# F15H11.2 At1g70770, Arabidopsis thaliana [Q9S791]

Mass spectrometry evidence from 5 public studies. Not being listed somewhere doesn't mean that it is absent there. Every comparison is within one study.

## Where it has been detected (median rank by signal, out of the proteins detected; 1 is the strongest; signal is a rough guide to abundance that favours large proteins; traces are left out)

• mature pollen [#320 of 3700 (1 study)]
• seed [#480 of 7800 (1 study)]

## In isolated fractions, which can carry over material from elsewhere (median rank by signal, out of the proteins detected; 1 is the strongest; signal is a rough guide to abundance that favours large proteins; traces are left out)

• seed, polysomes [#130 of 5300 (1 study)]
• seed, monosomes [#280 of 6300 (1 study)]
• inflorescence, nuclei-enriched extract [#350 of 3200 (1 study)]

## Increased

• rosette leaves of hydroponically grown Arabidopsis thaliana Col-0 plants; iron deficiency vs control: 1.5x (n=4)